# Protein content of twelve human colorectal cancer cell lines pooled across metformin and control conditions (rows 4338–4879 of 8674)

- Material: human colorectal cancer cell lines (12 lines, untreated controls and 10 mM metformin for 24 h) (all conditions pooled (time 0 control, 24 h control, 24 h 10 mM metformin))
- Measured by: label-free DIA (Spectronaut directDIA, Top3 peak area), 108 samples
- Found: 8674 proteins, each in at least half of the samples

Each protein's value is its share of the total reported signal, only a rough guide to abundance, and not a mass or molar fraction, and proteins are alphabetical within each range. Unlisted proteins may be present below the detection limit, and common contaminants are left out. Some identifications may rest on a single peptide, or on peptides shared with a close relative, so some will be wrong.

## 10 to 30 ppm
symbol	accession
ABCC4	O15439
ABTB2	Q8N961
ABTB3	A6QL63
ACAP2	Q15057
ACOT11	Q8WXI4
ACTL8	Q9H568
ADPGK	Q9BRR6
AFG2B	Q9BVQ7
AGA	P20933
AGFG2	O95081
AGPAT3	Q9NRZ7
AKAP17A	Q02040
AKAP8	O43823
AKR1B10	O60218
ALDH3A1	P30838
ALG1	Q9BT22
ALG11	Q2TAA5
ANKLE2	Q86XL3
ANKRD28	O15084
ANKS4B	Q8N8V4
ANO10	Q9NW15
APOE	P02649
ARHGAP27	Q6ZUM4
ARHGAP45	Q92619
ARHGAP8	P85298
ARHGEF12	Q9NZN5
ARID1B	Q8NFD5
ARK2N	Q96B23
ARRB1	P49407
ARSA	P15289
ASCC2	Q9H1I8
ASCC3	Q8N3C0
ASGR2	P07307
ASRGL1	Q7L266
ATE1	O95260
ATP13A1	Q9HD20
ATP2C1	P98194
ATP5PD	O75947
ATP6AP2	O75787
ATP6V0A2	Q9Y487
ATP8A1	Q9Y2Q0
ATP9A	O75110
AUP1	Q9Y679
AURKA	O14965
AVEN	Q9NQS1
AVL9	Q8NBF6
B3GAT3	O94766
BAZ1B	Q9UIG0
BCR	P11274
BDH2	Q9BUT1
BIN3	Q9NQY0
BLOC1S3	Q6QNY0
BMI1	P35226
BRD3	Q15059
BSCL2	Q96G97
BSDC1	Q9NW68
C15orf40	Q8WUR7
C2CD5	Q86YS7
C4A	P0C0L4
C5orf22	Q49AR2
C7orf25	Q9BPX7
CALD1	Q05682
CAMSAP3	Q9P1Y5
CARNMT1	Q8N4J0
CASKIN2	Q8WXE0
CBR4	Q8N4T8
CCDC51	Q96ER9
CCDC88A	Q3V6T2
CCNA2	P20248
CCNB1	P14635
CCND1	P24385
CD320	Q9NPF0
CD82	P27701
CDC26	Q8NHZ8
CDC34	P49427
CDC40	O60508
CDC42EP2	O14613
CDC42EP4	Q9H3Q1
CDK12	Q9NYV4
CDKN2C	P42773
CEACAM1	P13688
CEP170B	Q9Y4F5
CEP43	O95684
CERS6	Q6ZMG9
CFAP91	Q7Z4T9
CHAF1A	Q13111
CHEK1	O14757
CHMP7	Q8WUX9
CHTOP	Q9Y3Y2
CISD3	P0C7P0
CKS1B	P61024
CLN5	O75503
CLPTM1L	Q96KA5
CMPK2	Q5EBM0
CMTM6	Q9NX76
CMTM7	Q96FZ5
CNOT8	Q9UFF9
COG6	Q9Y2V7
COL17A1	Q9UMD9
COMMD2	Q86X83
COQ5	Q5HYK3
COQ6	Q9Y2Z9
CORO1A	P31146
COX15	Q7KZN9
COX16	Q9P0S2
CRAT	P43155
CRTC1	Q6UUV9
CRYBG1	Q9Y4K1
CRYZL1	O95825
CSNK1G3	Q9Y6M4
CTNNBIP1	Q9NSA3
CTRB1/CTRB2	P17538
CTSA	P10619
CXorf38	Q8TB03
CYBC1	Q9BQA9
CYTH2	Q99418
DAG1	Q14118
DAGLB	Q8NCG7
DCAF1	Q9Y4B6
DDR1	Q08345
DDX54	Q8TDD1
DGAT1	O75907
DGKA	P23743
DGLUCY	Q7Z3D6
DGUOK	Q16854
DHRS2	Q13268
DHRS7B	Q6IAN0
DHRS9	Q9BPW9
DHX29	Q7Z478
DIS3L2	Q8IYB7
DLG3	Q92796
DNAAF10	Q96MX6
DNAJC17	Q9NVM6
DNMBP	Q6XZF7
DPYS	Q14117
EAPP	Q56P03
ECD	O95905
EDC3	Q96F86
EEF1AKMT2	Q5JPI9
EEF2K	O00418
EGLN1	Q9GZT9
EIF1AD	Q8N9N8
EIF1AX	P47813
EIF4E2	O60573
ELMOD2	Q8IZ81
EMC10	Q5UCC4
EMC9	Q9Y3B6
EML3	Q32P44
ERCC2	P18074
ERLEC1	Q96DZ1
ESS2	Q96DF8
FAM107B	Q9H098
FAM114A1	Q8IWE2
FAM114A2	Q9NRY5
FAM133B	Q5BKY9
FAM177A1	Q8N128
FAM83B	Q5T0W9
FAM98C	Q17RN3
FASTKD5	Q7L8L6
FBXL18	Q96ME1
FHIP2A	Q5W0V3
FITM2	Q8N6M3
FNTB	P49356
FOCAD	Q5VW36
FRG1	Q14331
FUT8	Q9BYC5
GALNS	P34059
GALNT1	Q10472
GALNT12	Q8IXK2
GATA6	Q92908
GEMIN2	O14893
GGA2	Q9UJY4
GGCX	P38435
GHDC	Q8N2G8
GIPC2	Q8TF65
GLE1	Q53GS7
GLTP	Q9NZD2
GLUL	P15104
GMNN	O75496
GNAI1	P63096
GNE	Q9Y223
GNL2	Q13823
GPATCH8	Q9UKJ3
GPN2	Q9H9Y4
GPN3	Q9UHW5
GRB7	Q14451
GTF2E2	P29084
GTF2H3	Q13889
GTF3C3	Q9Y5Q9
GUF1	Q8N442
H6PD	O95479
HDHD2	Q9H0R4
HECTD1	Q9ULT8
HECTD3	Q5T447
HELLS	Q9NRZ9
HINT3	Q9NQE9
HMG20A	Q9NP66
HMOX1	P09601
HOMER2	Q9NSB8
HPS6	Q86YV9
HS2ST1	Q7LGA3
HSF1	Q00613
IFIT1	P09914
IFIT5	Q13325
IFRD2	Q12894
INTS14	Q96SY0
INTS4	Q96HW7
INTS5	Q6P9B9
INTS9	Q9NV88
IRF6	O14896
ISYNA1	Q9NPH2
KAT6B	Q8WYB5
KAT8	Q9H7Z6
KBTBD11	O94819
KCMF1	Q9P0J7
KDM2A	Q9Y2K7
KIAA1143	Q96AT1
KIAA1217	Q5T5P2
KIAA1671	Q9BY89
KIF1B	O60333
KIF4A	O95239
KLHL7	Q8IXQ5
KRAS	P01116
KTI12	Q96EK9
LACTB	P83111
LAMA5	O15230
LAMB1	P07942
LDB1	Q86U70
LEPROTL1	O95214
LGALS9	O00182
LGALSL	Q3ZCW2
LIG4	P49917
LITAF	Q99732
LMF2	Q9BU23
LRCH1	Q9Y2L9
LRRC1	Q9BTT6
LRSAM1	Q6UWE0
LXN	Q9BS40
LYRM2	Q9NU23
LYRM7	Q5U5X0
MACF1	Q9UPN3
MACO1	Q8N5G2
MACROD1	Q9BQ69
MAD1L1	Q9Y6D9
MAFK	O60675
MALSU1	Q96EH3
MAN2A1	Q16706
MAN2B1	O00754
MAP3K20	Q9NYL2
MAP4K5	Q9Y4K4
MAPK8IP3	Q9UPT6
MAPK9	P45984
MARCHF5	Q9NX47
MBOAT2	Q6ZWT7
MDN1	Q9NU22
MED15	Q96RN5
MED23	Q9ULK4
MED25	Q71SY5
MED4	Q9NPJ6
METTL26	Q96S19
METTL5	Q9NRN9
MFN1	Q8IWA4
MGAT1	P26572
MGLL	Q99685
MLKL	Q8NB16
MORC3	Q14149
MPV17	P39210
MPZL1	O95297
MRPL27	Q9P0M9
MRPS12	O15235
MRPS17	Q9Y2R5
MRPS21	P82921
MRPS25	P82663
MRPS9	P82933
MT-ATP8	P03928
MT-CO3	P00414
MT1A	P04731
MTG1	Q9BT17
MTIF3	Q9H2K0
MTMR1	Q13613
MTX2	O75431
MVK	Q03426
MYOM1	P52179
NAA16	Q6N069
NADSYN1	Q6IA69
NCALD	P61601
NCDN	Q9UBB6
NCK2	O43639
NCKIPSD	Q9NZQ3
NCOR2	Q9Y618
NDUFAF7	Q7L592
NDUFB1	O75438
NEDD4	P46934
NEDD4L	Q96PU5
NFATC2	Q13469
NFYA	P23511
NFYB	P25208
NISCH	Q9Y2I1
NME3	Q13232
NME7	Q9Y5B8
NMNAT1	Q9HAN9
NOA1	Q8NC60
NOL3	O60936
NOP14	P78316
NOP9	Q86U38
NOS1AP	O75052
NPC1	O15118
NR2C2AP	Q86WQ0
NSA2	O95478
NSL1	Q96IY1
NSMCE2	Q96MF7
NSMCE4A	Q9NXX6
NUDT2	P50583
NUDT8	Q8WV74
OARD1	Q9Y530
ORC6	Q9Y5N6
OSBPL11	Q9BXB4
OTC	P00480
OTUD4	Q01804
PABIR1	Q96E09
PAGR1	Q9BTK6
PALM2AKAP2	Q9Y2D5
PALS1	Q8N3R9
PANK4	Q9NVE7
PANX1	Q96RD7
PARD3	Q8TEW0
PARVA	Q9NVD7
PATZ1	Q9HBE1
PAXBP1	Q9Y5B6
PBLD	P30039
PCLAF	Q15004
PCTP	Q9UKL6
PDCL	Q13371
PDK3	Q15120
PDXP	Q96GD0
PEX5	P50542
PGGT1B	P53609
PHF14	O94880
PIGBOS1	A0A0B4J2F0
PIGS	Q96S52
PKP1	Q13835
PLCB2	Q00722
PLD3	Q8IV08
PLEKHF2	Q9H8W4
PLGRKT	Q9HBL7
PLK1	P53350
PLPP6	Q8IY26
POFUT1	Q9H488
POLB	P06746
POLR2G	P62487
POLR3C	Q9BUI4
POM121C	A8CG34
PPARD	Q03181
PPFIA1	Q13136
PPIL2	Q13356
PPOX	P50336
PPP1R9A	Q9ULJ8
PPP1R9B	Q96SB3
PRIM1	P49642
PROSER2	Q86WR7
PRPF38B	Q5VTL8
PRUNE1	Q86TP1
PTGES	O14684
PTP4A1	Q93096
PTP4A2	Q12974
PTPMT1	Q8WUK0
PTPN2	P17706
PTPN6	P29350
PUS3	Q9BZE2
PVR	P15151
Q6ZSR9	Q6ZSR9
RAB33B	Q9H082
RAB5IF	Q9BUV8
RAB8B	Q92930
RACGAP1	Q9H0H5
RAD1	O60671
RAD51AP1	Q96B01
RAD9A	Q99638
RAF1	P04049
RANBP10	Q6VN20
RBMXL1	Q96E39
RCOR1	Q9UKL0
RCOR3	Q9P2K3
RDH10	Q8IZV5
RDH14	Q9HBH5
REPIN1	Q9BWE0
RHPN2	Q8IUC4
RIOX2	Q8IUF8
RMC1	Q96DM3
RNF121	Q9H920
RPAIN	Q86UA6
RPAP1	Q9BWH6
RPL26L1	Q9UNX3
RPUSD2	Q8IZ73
RRAGA	Q7L523
RRAGC	Q9HB90
RRP36	Q96EU6
RSF1	Q96T23
RSL24D1	Q9UHA3
RTN4IP1	Q8WWV3
RUSF1	Q96GQ5
S100A2	P29034
SATB2	Q9UPW6
SBNO1	A3KN83
SDE2	Q6IQ49
SDR39U1	Q9NRG7
SEC14L2	O76054
SEC22A	Q96IW7
SELENOH	Q8IZQ5
SEPTIN6	Q14141
SERPINF1	P36955
SFSWAP	Q12872
SH3BGRL2	Q9UJC5
SHOC2	Q9UQ13
SHPK	Q9UHJ6
SIAE	Q9HAT2
SKIC3	Q6PGP7
SKP2	Q13309
SLC12A7	Q9Y666
SLC1A4	P43007
SLC25A19	Q9HC21
SLC25A25	Q6KCM7
SLC33A1	O00400
SLC38A1	Q9H2H9
SLC39A7	Q92504
SLC7A6OS	Q96CW6
SMAD3	P84022
SMPD4	Q9NXE4
SNAP23	O00161
SNAP29	O95721
SNTB2	Q13425
SNUPN	O95149
SNX8	Q9Y5X2
SP1	P08047
SP3	Q02447
SPATS2	Q86XZ4
SPIN4	Q56A73
SPINDOC	Q9BUA3
STAP2	Q9UGK3
STARD5	Q9NSY2
STAT2	P52630
STAT5A	P42229
STEAP3	Q658P3
STX6	O43752
STXBP6	Q8NFX7
SVIL	O95425
SYF2	O95926
TAF12	Q16514
TAF8	Q7Z7C8
TAOK1	Q7L7X3
TBC1D10B	Q4KMP7
TBC1D17	Q9HA65
TBC1D2B	Q9UPU7
TBC1D5	Q92609
TBCA	O75347
TCAF1	Q9Y4C2
TEAD3	Q99594
THNSL1	Q8IYQ7
TIMM13	Q9Y5L4
TIMM21	Q9BVV7
TMA16	Q96EY4
TMBIM6	P55061
TMC4	Q7Z404
TMCC3	Q9ULS5
TMEM115	Q12893
TMEM128	Q5BJH2
TMEM132A	Q24JP5
TMEM214	Q6NUQ4
TMEM223	A0PJW6
TMEM230	Q96A57
TMEM51	Q9NW97
TMEM65	Q6PI78
TMF1	P82094
TMPRSS2	O15393
TMUB1	Q9BVT8
TMX3	Q96JJ7
TNC	P24821
TNFAIP8	O95379
TNFRSF10B	O14763
TNIK	Q9UKE5
TNS4	Q8IZW8
TOP1MT	Q969P6
TOR1B	O14657
TOR3A	Q9H497
TOX3	O15405
TOX4	O94842
TP53	P04637
TP53RK	Q96S44
TRABD	Q9H4I3
TRIM2	Q9C040
TRIM24	O15164
TRIM26	Q12899
TRIM27	P14373
TRMT2A	Q8IZ69
TRPC4AP	Q8TEL6
TRPT1	Q86TN4
TRUB1	Q8WWH5
TSC22D4	Q9Y3Q8
TSPAN1	O60635
TSPAN15	O95858
TSPAN6	O43657
TTC39B	Q5VTQ0
TTC4	O95801
TTF1	Q15361
TTI1	O43156
TUBB2B	Q9BVA1
TUBB3	Q13509
TXNDC9	O14530
UACA	Q9BZF9
UBAP1	Q9NZ09
UBE2C	O00762
UBE4B	O95155
UBR5	O95071
UEVLD	Q8IX04
UFSP2	Q9NUQ7
UPP1	Q16831
URB2	Q14146
USF2	Q15853
USP11	P51784
USP28	Q96RU2
USP48	Q86UV5
VAC14	Q08AM6
VAMP3	Q15836
VPS13C	Q709C8
VPS18	Q9P253
VPS45	Q9NRW7
VPS72	Q15906
VTI1B	Q9UEU0
WARS2	Q9UGM6
WLS	Q5T9L3
WNT11	O96014
XPNPEP3	Q9NQH7
ZBTB10	Q96DT7
ZBTB8OS	Q8IWT0
ZDHHC5	Q9C0B5
ZFAND6	Q6FIF0
ZFP91	Q96JP5
ZMIZ1	Q9ULJ6
ZNF330	Q9Y3S2
ZNF408	Q9H9D4
ZNF593	O00488
ZNF687	Q8N1G0